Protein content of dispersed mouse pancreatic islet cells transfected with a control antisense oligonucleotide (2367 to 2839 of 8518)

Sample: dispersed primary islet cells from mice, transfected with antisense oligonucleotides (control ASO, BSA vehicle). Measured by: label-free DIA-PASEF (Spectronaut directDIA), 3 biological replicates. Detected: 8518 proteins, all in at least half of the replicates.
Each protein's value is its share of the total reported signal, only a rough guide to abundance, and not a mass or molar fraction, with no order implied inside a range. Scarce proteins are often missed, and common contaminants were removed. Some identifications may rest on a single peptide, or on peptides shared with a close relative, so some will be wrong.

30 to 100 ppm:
APOBEC1 complementation factor (A1cf); Alanyl-tRNA editing protein Aarsd1 (Aarsd1); ATP-binding cassette, sub-family A member 2 (Abca2); ATP-binding cassette sub-family B member 6 (Abcb6); ATP-binding cassette sub-family E member 1 (Abce1); Palmitoyl-protein thioesterase ABHD10, mitochondrial (Abhd10); Protein Abitram (Abitram); Acetyl-CoA carboxylase 1 (Acaca); Medium-chain specific acyl-CoA dehydrogenase, mitochondrial (Acadm).
Angiotensin-converting enzyme 2 (Ace2); Acyl-coenzyme A thioesterase 13 (Acot13); Acyl-coenzyme A thioesterase 9, mitochondrial (Acot9); Double-stranded RNA-specific adenosine deaminase (Adar); ADP-dependent glucokinase (Adpgk); ADP-ribosylhydrolase ARH1 (Adprh); ArfGAP with GTPase domain, ankyrin repeat and PH domain 1 (Agap1); Protein argonaute-2 (Ago2); Angiotensinogen (Agt).
Protein ELYS (Ahctf1); Axin interactor, dorsalization-associated protein (Aida); RAC-beta serine/threonine-protein kinase (Akt2); RNA demethylase ALKBH5 (Alkbh5); Alpha-methylacyl-CoA racemase (Amacr); Anaphase-promoting complex subunit 4 (Anapc4); Mineralization regulator ANKH (Ankh); Serine/threonine-protein phosphatase 6 regulatory ankyrin repeat subunit A (Ankrd28); Anoctamin-10 (Ano10).
AP-1 complex subunit sigma-1A (Ap1s1); Methylthioribulose-1-phosphate dehydratase (Apip); DCC-interacting protein 13-alpha (Appl1); DCC-interacting protein 13-beta (Appl2); Arf-GAP with Rho-GAP domain, ANK repeat and PH domain-containing protein 1 (Arap1); ADP-ribosylation factor GTPase-activating protein 2 (Arfgap2); Rho GTPase-activating protein 17 (Arhgap17); Rho guanine nucleotide exchange factor 1 (Arhgef1); Rho guanine nucleotide exchange factor 17 (Arhgef17).
Armadillo repeat-containing protein 1 (Armc1); Arpin (Arpin); Isoaspartyl peptidase/L-asparaginase (Asrgl1); Arginyl-tRNA--protein transferase 1 (Ate1); Cysteine protease (Atg4b); Autophagy protein 5 (Atg5); Beta-2-microglobulin (B2m); Beta-1,3-galactosyltransferase 6 (B3galt6); BAG family molecular chaperone regulator 1 (Bag1).
BAG family molecular chaperone regulator 2 (Bag2); 2-oxoisovalerate dehydrogenase subunit beta, mitochondrial (Bckdhb); Bcl-2-like protein 13 (Bcl2l13); BET1 homolog (Bet1); Myc box-dependent-interacting protein 1 (Bin1); Lys-63-specific deubiquitinase BRCC36 (Brcc3); B-TFIID TATA-box binding protein associated factor 1 (Btaf1); BTB/POZ domain-containing protein 9 (Btbd9); Protein BUD31 homolog (Bud31).
Bystin (Bysl); Calcium channel flower homolog (Cacfd1); Calbindin (Calb1); Calumenin (Calu); Calcium/calmodulin-dependent protein kinase type II subunit delta (Camk2d); Calcium-regulated heat stable protein 1 (Carhsp1); Histone-arginine methyltransferase CARM1 (Carm1); F-actin-uncapping protein LRRC16A (Carmil1); Probable cysteine--tRNA ligase, mitochondrial (Cars2).
Cbx3 protein (Cbx3); Coiled-coil domain-containing protein 127 (Ccdc127); Coiled-coil domain-containing protein 25 (Ccdc25); Mitochondrial potassium channel (Ccdc51); Vacuolar fusion protein CCZ1 homolog (Ccz1); Cell division cycle protein 16 homolog (Cdc16); Cadherin-2 (Cdh2); Cyclin-dependent kinase 9 (Cdk9); CDKN2A-interacting protein (Cdkn2aip).
Chymotrypsin-like elastase family member 3B (Cela3b); Centrosomal protein of 170 kDa (Cep170); Ceramide synthase 2 (Cers2); Cingulin (Cgn); Chitinase domain-containing protein 1 (Chid1); Claudin-7 (Cldn7); CAP-GLY domain containing linker protein 1 (Clip1); Protein cornichon homolog 4 (Cnih4); CCR4-NOT transcription complex subunit 6-like (Cnot6l).
Contactin-1 (Cntn1); Conserved oligomeric Golgi complex subunit 4 (Cog4); Conserved oligomeric Golgi complex subunit 5 (Cog5); Conserved oligomeric Golgi complex subunit 6 (Cog6); Conserved oligomeric Golgi complex subunit 8 (Cog8); Coatomer subunit epsilon (Cope); Coatomer subunit zeta-2 (Copz2); Cytochrome c oxidase subunit 6A1, mitochondrial (Cox6a1); Cytochrome c oxidase subunit 6C (Cox6c).
Carboxypeptidase M (Cpm); Cleavage and polyadenylation specificity factor subunit 6 (Cpsf6); Cleavage and polyadenylation specificity factor subunit 7 (Cpsf7); Rootletin (Crocc); Alpha-crystallin B chain (Cryab); Tyrosine-protein kinase CSK (Csk); Cleavage stimulation factor subunit 3 (Cstf3); CTP synthase 1 (Ctps1); NADH-cytochrome b5 reductase 1 (Cyb5r1).
Cytochrome P450 20A1 (Cyp20a1); Lanosterol 14-alpha demethylase (Cyp51a1); CYFIP-related Rac1 interactor B (Cyrib); Dephospho-CoA kinase domain-containing protein (Dcakd); RNA helicase (Ddx23); ATP-dependent RNA helicase DDX3Y (Ddx3y); ATP-dependent RNA helicase DDX50 (Ddx50); Probable ATP-dependent RNA helicase DDX59 (Ddx59); Peroxisomal 2,4-dienoyl-CoA reductase [(3E)-enoyl-CoA-producing] (Decr2).
ATP-dependent RNA helicase DHX29 (Dhx29); Protein diaphanous homolog 1 (Diaph1); Exosome complex exonuclease RRP44 (Dis3); H/ACA ribonucleoprotein complex subunit DKC1 (Dkc1); Auxilin (Dnajc6); DnaJ homolog subfamily C member 7 (Dnajc7); Protein DOP1B (Dop1b); D-aminoacyl-tRNA deacylase 1 (Dtd1); Dynein light chain Tctex-type 1 (Dynlt1).
Delta(3,5)-Delta(2,4)-dienoyl-CoA isomerase, mitochondrial (Ech1); Elongation factor-like GTPase 1 (Efl1); Translation initiation factor eIF2B subunit alpha (Eif2b1); Translation initiation factor eIF2B subunit epsilon (Eif2b5); Eukaryotic translation initiation factor 2D (Eif2d); Elongator complex protein 2 (Elp2); ER membrane protein complex subunit 2 (Emc2); Endoplasmic reticulum membrane protein complex subunit 7 (Emc7); Echinoderm microtubule associated protein like 4 (Eml4).
Epithelial splicing regulatory protein 1 (Esrp1); Electron transfer flavoprotein regulatory factor 1 (Etfrf1); Oxaloacetate tautomerase FAHD1, mitochondrial (Fahd1); Protein FAM114A2 (Fam114a2); Soluble lamin-associated protein of 75 kDa (Fam169a); Protein FAM234A (Fam234a); Protein FAM234B (Fam234b); F-box only protein 22 (Fbxo22); F-box only protein 38 (Fbxo38).
F-box only protein 7 (Fbxo7); NADPH:adrenodoxin oxidoreductase, mitochondrial (Fdxr); Flap endonuclease 1 (Fen1); Bis(5'-adenosyl)-triphosphatase (Fhit); Pre-mRNA 3'-end-processing factor FIP1 (Fip1l1); Flotillin-1 (Flot1); Ketosamine-3-kinase (Fn3krp); Protein farnesyltransferase subunit beta (Fntb); Alpha-ketoglutarate-dependent dioxygenase FTO (Fto).
Far upstream element (FUSE) binding protein 3 (Fubp3); GA-binding protein alpha chain (Gabpa); N-acetylgalactosaminyltransferase 7 (Galnt7); Transcriptional repressor p66 alpha (Gatad2a); Transcriptional repressor p66-beta (Gatad2b); Guanylate-binding protein 2 (Gbp2); GRIP and coiled-coil domain-containing protein 2 (Gcc2); Glutamate--cysteine ligase catalytic subunit (Gclc); Ganglioside-induced differentiation-associated protein 2 (Gdap2).
Glycerophosphodiester phosphodiesterase 1 (Gde1); ADP-ribosylation factor-binding protein GGA1 (Gga1); Vitamin K-dependent gamma-carboxylase (Ggcx); GRB10-interacting GYF protein 2 (Gigyf2); D-glucuronyl C5-epimerase (Glce); Glucagon-like peptide 1 receptor (Glp1r); Complement factor B (Gm20547); Predicted gene 21992 (Gm21992); Guanine nucleotide-binding protein G(i) subunit alpha-1 (Gnai1).
Nucleolar GTP-binding protein 2 (Gnl2); Golgin subfamily A member 7 (Golga7); Vesicle transport protein GOT1B (Golt1b); Glycerol-3-phosphate dehydrogenase 1-like protein (Gpd1l); Phospholipid hydroperoxide glutathione peroxidase GPX4 (Gpx4); GrpE protein homolog 1, mitochondrial (Grpel1); Genetic suppressor element 1 (Gse1); Glutathione S-transferase theta-1 (Gstt1); General transcription factor 3C polypeptide 4 (Gtf3c4).
Glycogenin-1 (Gyg1); Hyaluronan and proteoglycan link protein 4 (Hapln4); Holocytochrome c-type synthase (Hccs); Haloacid dehalogenase-like hydrolase domain-containing protein 3 (Hdhd3); Haloacid dehalogenase-like hydrolase domain-containing 5 (Hdhd5); Hepatocyte growth factor activator serine protease (Hgfac); Porphobilinogen deaminase (Hmbs); 3-hydroxy-3-methylglutaryl-coenzyme A reductase (Hmgcr); High mobility group nucleosome-binding domain-containing protein 3 (Hmgn3).
Heme oxygenase 2 (Hmox2); Protein Hook homolog 2 (Hook2); Hippocalcin-like protein 1 (Hpcal1); HCLS1-binding protein 3 (Hs1bp3); Heparan sulfate 2-O-sulfotransferase 1 (Hs2st1); Hsp70-binding protein 1 (Hspbp1); Serine protease HTRA2, mitochondrial (Htra2); Islet cell autoantigen 1 (Ica1); Alpha-L-iduronidase (Idua).
Insulin-like growth factor-binding protein 7 (Igfbp7); 2-hydroxyacyl-CoA lyase 2 (Ilvbl); Inositol polyphosphate 1-phosphatase (Inpp1); Insulinoma-associated protein 1 (Insm1); Integrator complex subunit 11 (Ints11); Integrator complex subunit 13 (IntS13); Integrator complex subunit 2 (Ints2); Importin-8 (Ipo8); Interferon regulatory factor 2-binding protein 1 (Irf2bp1).
Interferon regulatory factor 2-binding protein 2 (Irf2bp2); Integrin alpha-2 (Itga2); Integrin beta-3 (Itgb3); Integrin beta-5 (Itgb5); Inter-alpha-trypsin inhibitor heavy chain H2 (Itih2); Kinase (Itpkb); Inositol 1,4,5-trisphosphate-gated calcium channel ITPR1 (Itpr1); Janus kinase and microtubule-interacting protein 1 (Jakmip1); Potassium channel tetramerisation domain containing 12b (Kctd12b).
Lysine-specific histone demethylase 1A (Kdm1a); Alpha-ketoglutarate dehydrogenase component 4 (Kgd4); Ketohexokinase (Khk); Kinesin-like protein KIF21A (Kif21a); Kinesin light chain (Klc1); Importin subunit alpha-7 (Kpna6); Ragulator complex protein LAMTOR3 (Lamtor3); LanC-like protein 2 (Lancl2); Delta(14)-sterol reductase LBR (Lbr).
L-lactate dehydrogenase B chain (Ldhb); Inner nuclear membrane protein Man1 (Lemd3); LETM1 domain-containing protein 1 (Letmd1); Galectin-1 (Lgals1); Legumain (Lgmn); VIP36-like protein (Lman2l); Lysophosphatidylcholine acyltransferase 1 (Lpcat1); Acyl-CoA:lysophosphatidylglycerol acyltransferase 1 (Lpgat1); U6 snRNA-associated Sm-like protein LSm4 (Lsm4).
Luc7-like protein 3 (Luc7l3); LysM and putative peptidoglycan-binding domain-containing protein 2 (Lysmd2); Core histone macro-H2A.2 (Macroh2a2); Dolichyl-diphosphooligosaccharide--protein glycosyltransferase subunit MAGT1 (Magt1); Protein MAL2 (Mal2); Mitogen-activated protein kinase kinase kinase 5 (Map3k5); Mitochondrial antiviral-signaling protein (Mavs); Malonyl-CoA-acyl carrier protein transacylase, mitochondrial (Mcat); eEF1A lysine and N-terminal methyltransferase (Mettl13).
Macrophage migration inhibitory factor (Mif); Carbohydrate-responsive element-binding protein (Mlxipl); MOB-like protein phocein (Mob4); Methylthioribose-1-phosphate isomerase (Mri1); Maestro heat-like repeat-containing protein family member 1 (Mroh1); Small ribosomal subunit protein mS34 (Mrps34); Peptide chain release factor 1, mitochondrial (Mtrf1); Myosin-10 (Myh10); Asparaginyl-tRNA synthetase (Nars2).
Nuclear autoantigenic sperm protein (Nasp); SH2/SH3 adapter protein Nck1 (Nck1); Nck-associated protein 1 (Nckap1); Cytochrome c oxidase subunit NDUFA4 (Ndufa4); NADH:ubiquinone oxidoreductase core subunit V3 (Ndufv3); Serine/threonine-protein kinase Nek9 (Nek9); Negative elongation factor B (Nelfb); Protein kinase C-binding protein NELL1 (Nell1); Peptide-N(4)-(N-acetyl-beta-glucosaminyl)asparagine amidase (Ngly1).
Na(+)/H(+) exchange regulatory cofactor NHE-RF1 (Nherf1); NHL repeat-containing protein 2 (Nhlrc2); NHL repeat-containing protein 3 (Nhlrc3); Neurolysin, mitochondrial (Nln); Polynucleotide 5'-hydroxyl-kinase NOL9 (Nol9); Nephrocystin-4 (Nphp4); Ribosyldihydronicotinamide dehydrogenase [quinone] (Nqo2); GTPase NRas (Nras); Nuclear pore complex protein Nup107 (Nup107).
Nuclear pore complex protein Nup133 (Nup133); Nuclear pore complex protein Nup155 (Nup155); Nuclear pore complex protein Nup160 (Nup160); Nucleoporin 205 (Nup205); Nuclear pore membrane glycoprotein 210 (Nup210); Nucleoporin Nup43 (Nup43); 2'-5'-oligoadenylate synthase 1A (Oas1a); Protein odr-4 homolog (Odr4); Oxysterol-binding protein-related protein 2 (Osbpl2).
Mitochondrial inner membrane protein OXA1L (Oxa1l); P2X purinoceptor (P2rx4); Protein kinase C and casein kinase substrate in neurons protein 1 (Pacsin1); Protein kinase C and casein kinase substrate in neurons protein 2 (Pacsin2); Polyadenylate binding protein-interacting protein 1 (Paip1); 4'-phosphopantetheine phosphatase (Pank4); Poly(A) polymerase alpha (Papola); Poly [ADP-ribose] polymerase (Parp1); Protein mono-ADP-ribosyltransferase PARP9 (Parp9).
Pre-B-cell leukemia transcription factor-interacting protein 1 (Pbxip1); Protein-L-isoaspartate(D-aspartate) O-methyltransferase (Pcmt1); PEST proteolytic signal-containing nuclear protein (Pcnp); Phosphatidylcholine transfer protein (Pctp); Programmed cell death protein 10 (Pdcd10); [Pyruvate dehydrogenase (acetyl-transferring)] kinase isozyme 1, mitochondrial (Pdk1); PDZ and LIM domain protein 1 (Pdlim1); Sister chromatid cohesion protein PDS5 homolog A (Pds5a); Pancreas/duodenum homeobox protein 1 (Pdx1).
Protein pelota homolog (Pelo); 6-phosphofructo-2-kinase/fructose-2, 6-biphosphatase 3 splice variant 1 (Pfkfb3); Serine/threonine-protein phosphatase PGAM5, mitochondrial (Pgam5); Phosphatase and actin regulator 4 (Phactr4); GPI-anchor transamidase component PIGS (Pigs); Phosphatidylinositol glycan anchor biosynthesis, class U (Pigu); Phosphatidylinositol 4-phosphate 3-kinase C2 domain-containing subunit alpha (Pik3c2a); Phosphatidylinositol 3-kinase catalytic subunit type 3 (Pik3c3); Phosphatidylserine decarboxylase proenzyme, mitochondrial (Pisd).
Membrane-associated phosphatidylinositol transfer protein 1 (Pitpnm1); Serine/threonine-protein kinase N1 (Pkn1); Plastin-1 (Pls1); Pyridoxine-5'-phosphate oxidase (Pnpo); DNA-directed RNA polymerases I and III subunit RPAC1 (Polr1c); DNA-directed RNA polymerase II subunit RPB2 (Polr2b); Protein O-linked-mannose beta-1,4-N-acetylglucosaminyltransferase 2 (Pomgnt2); Ppfia1 protein (Ppfia1); Peptidyl-prolyl cis-trans isomerase F, mitochondrial (Ppif).
Protein phosphatase 1A (Ppm1a); Serine/threonine-protein phosphatase 2A 56 kDa regulatory subunit beta isoform (Ppp2r5b); Serine/threonine-protein phosphatase 2A 56 kDa regulatory subunit epsilon isoform (Ppp2r5e); Serine/threonine-protein phosphatase 4 regulatory subunit 1 (Ppp4r1); Serine/threonine-protein phosphatase 4 regulatory subunit 2 (Ppp4r2); Serine/threonine-protein phosphatase 6 regulatory subunit 1 (Ppp6r1); Peptidylprolyl isomerase domain and WD repeat-containing protein 1 (Ppwd1); cAMP-dependent protein kinase catalytic subunit alpha (Prkaca); Protein arginine N-methyltransferase 5 (Prmt5).
Pre-mRNA-processing factor 6 (Prpf6); Exopolyphosphatase PRUNE1 (Prune1); Proteasome assembly chaperone 1 (Psmg1); Paraspeckle component 1 (Pspc1); Prostaglandin reductase 2 (Ptgr2); Parathymosin (Ptms); Pyrroline-5-carboxylate reductase 3 (Pycr3); Protein Njmu-R1 (Q9CYI0); Queuine tRNA-ribosyltransferase catalytic subunit 1 (Qtrt1).
RAB23, member RAS oncogene family (Rab23); Ras-related protein Rab-34 (Rab34); Ras-related protein Rab-3C (Rab3c); Ras-related protein Rab-4B (Rab4b); Rab GTPase-activating protein 1 (Rabgap1); Rap guanine nucleotide exchange factor 4 (Rapgef4); Serine hydrolase RBBP9 (Rbbp9); Splicing factor 45 (Rbm17); RNA-binding protein 26 (Rbm26).
E3 ubiquitin-protein ligase RBX1 (Rbx1); Regulator of chromosome condensation (Rcc1); RalBP1-associated Eps domain-containing protein 1 (Reps1); Oligoribonuclease, mitochondrial (Rexo2); Rho-related GTP-binding protein RhoG (Rhog); Mitochondrial Rho GTPase 2 (Rhot2); Regulator of MON1-CCZ1 complex (Rmc1); E3 ubiquitin-protein ligase RNF213 (Rnf213); Rho-associated protein kinase 1 (Rock1).
Reactive oxygen species modulator 1 (Romo1); Large ribosomal subunit protein eL29 (Rpl29); Large ribosomal subunit protein eL34 (Rpl34); Large ribosomal subunit protein eL42 (Rpl36a); Small ribosomal subunit protein eS21 (Rps21); Regulatory-associated protein of mTOR (Rptor); NAD(P)H oxidoreductase RTN4IP1, mitochondrial (Rtn4ip1); RWD domain-containing protein 1 (Rwdd1); Protein S100-A11 (S100a11).
Secretory carrier-associated membrane protein 4 (Scamp4); Protein scribble homolog (Scrib); Protein transport protein Sec61 subunit alpha isoform 2 (Sec61a2); Semaphorin-4B (Sema4b); Septin-8 (Septin8); Histone-lysine N-methyltransferase SETD7 (Setd7); Splicing factor 3B subunit 2 (Sf3b2); Sedoheptulokinase (Shpk); Tyrosine-protein phosphatase non-receptor type substrate 1 (Sirpa).
Superkiller complex protein 2 (Skic2); Solute carrier family 12 member 9 (Slc12a9); Mitochondrial dicarboxylate carrier (Slc25a10); Solute carrier family 25 member 16 (Slc25a16); Peroxisomal membrane protein PMP34 (Slc25a17); Mitochondrial carnitine/acylcarnitine carrier protein (Slc25a20); Mitochondrial adenyl nucleotide antiporter SLC25A24 (Slc25a24); Long-chain fatty acid transport protein 4 (Slc27a4); Equilibrative nucleoside transporter 1 (Slc29a1).
Sodium-coupled neutral amino acid transporter 4 (Slc38a4); Sodium- and chloride-dependent taurine transporter (Slc6a6); Mothers against decapentaplegic homolog 2 (Smad2); SWI/SNF-related matrix-associated actin-dependent regulator of chromatin subfamily A member 1 (Smarca1); SWI/SNF-related matrix-associated actin-dependent regulator of chromatin subfamily A member 4 (Smarca4); SWI/SNF-related matrix-associated actin-dependent regulator of chromatin subfamily A member 5 (Smarca5); Cyclic GMP-AMP phosphodiesterase SMPDL3A (Smpdl3a); Synaptosomal-associated protein 23 (Snap23); Synaptosomal-associated protein 25 (Snap25).
Beta-synuclein (Sncb); U1 small nuclear ribonucleoprotein A (Snrpa); Sorting nexin 12 (Snx12); Sorting nexin-27 (Snx27); Sorbitol dehydrogenase (Sord); SPARC (Sparc); Sphingosine kinase 2 (Sphk2); Kunitz-type protease inhibitor 1 (Spint1); SPRY domain-containing protein 4 (Spryd4).
Polyprenal reductase (Srd5a3); Serine/arginine-rich splicing factor 5 (Srsf5); Serine/arginine-rich splicing factor 6 (Srsf6); Beta-galactoside alpha-2,6-sialyltransferase 1 (St6gal1); Signal transducing adapter molecule 1 (Stam); Signal transducer and activator of transcription 5B (Stat5b); Stomatin (Stom); Striatin-interacting protein 1 (Strip1); Striatin-3 (Strn3).
Syntaxin-binding protein 2 (Stxbp2); Activated RNA polymerase II transcriptional coactivator p15 (Sub1); FACT complex subunit SPT16 (Supt16h); Transcription elongation factor SPT4-A (Supt4h1a/Supt4h1b); Synapse-associated protein 1 (Syap1); Symplekin (Sympk); Synapsin-1 (Syn1); Synaptogyrin-1 (Syngr1); Synergin, gamma (Synrg).
Synaptophysin-like protein 1 (Sypl1); Synaptotagmin-like 1 (Sytl1); Transforming, acidic coiled-coil containing protein 2 (Tacc2); Transport and Golgi organization 2 homolog (Tango2); TBC1 domain family member 13 (Tbc1d13); TBC1 domain family member 17 (Tbc1d17); Tudor domain-containing protein 3 (Tdrd3); Tudor and KH domain-containing protein (Tdrkh); Telomerase protein component 1 (Tep1).
Testis-expressed protein 264 homolog (Tex264); Tuftelin-interacting protein 11 (Tfip11); Transglutaminase 6 (Tgm6); THO complex subunit 6 homolog (Thoc6); Fructose-2,6-bisphosphatase TIGAR (Tigar); Mitochondrial import inner membrane translocase subunit TIM23 (Timm23); TIP41-like protein (Tiprl); Tight junction-associated protein 1 (Tjap1); Transducin-like enhancer protein 3 (Tle3).
Calcium load-activated calcium channel (Tmco1); Transmembrane protein 11, mitochondrial (Tmem11); Transmembrane protein 87A (Tmem87a); Sigma intracellular receptor 2 (Tmem97); Tropomodulin-2 (Tmod2); Torsin-1A-interacting protein 2 (Tor1aip2); Torsin-3A (Tor3a); TP53-binding protein 1 (Tp53bp1); Tumor protein D54 (Tpd52l2).
Thiopurine S-methyltransferase (Tpmt); Transformer-2 protein homolog beta (Tra2b); Trafficking protein particle complex subunit 4 (Trappc4); Tripartite motif-containing protein 3 (Trim3); tRNA (adenine(58)-N(1))-methyltransferase catalytic subunit TRMT61A (Trmt61a); CCA tRNA nucleotidyltransferase 1, mitochondrial (Trnt1); trypsin (Try10); Hamartin (Tsc1); NEDD8-activating enzyme E1 catalytic subunit (Uba3).
Ubiquitin-conjugating enzyme E2 D3 (Ube2d3); Ubiquitin conjugation factor E4 (Ube4a); Uridine-cytidine kinase 1 (Uck1); Uridine-cytidine kinase 2 (Uck2); UDP-glucuronosyltransferase 1A7 (Ugt1a7); Uroporphyrinogen decarboxylase (Urod); Ubl carboxyl-terminal hydrolase 18 (Usp18); ubiquitinyl hydrolase 1 (Usp19); Ubiquitin carboxyl-terminal hydrolase 24 (Usp24).
Ubiquitin carboxyl-terminal hydrolase 4 (Usp4); Ubiquitin carboxyl-terminal hydrolase 46 (Usp46); Vasodilator-stimulated phosphoprotein (Vasp); Vacuole membrane protein 1 (Vmp1); Vacuolar protein sorting-associated protein 26C (Vps26c); Vacuolar protein sorting-associated protein 33B (Vps33b); Vacuolar protein sorting-associated protein 52 homolog (Vps52); Serine/threonine-protein kinase VRK1 (Vrk1); WASH complex subunit 4 (Washc4).
Methylosome protein WDR77 (Wdr77); WD repeat-containing protein 82 (Wdr82); WD repeat-containing protein 91 (Wdr91); Pre-mRNA-splicing factor SYF1 (Xab2); Xaa-Pro aminopeptidase 3 (Xpnpep3); Exportin-5 (Xpo5); Exportin-7 (Xpo7); 5'-3' exoribonuclease 1 (Xrn1); Protein YIF1A (Yif1a).
YTH domain-containing family protein 3 (Ythdf3); Zinc finger CCCH domain-containing protein 15 (Zc3h15); Zinc finger protein-like 1 (Zfpl1); Zinc finger matrin type 3 (Zmat3); Zinc finger protein ZPR1 (Zpr1).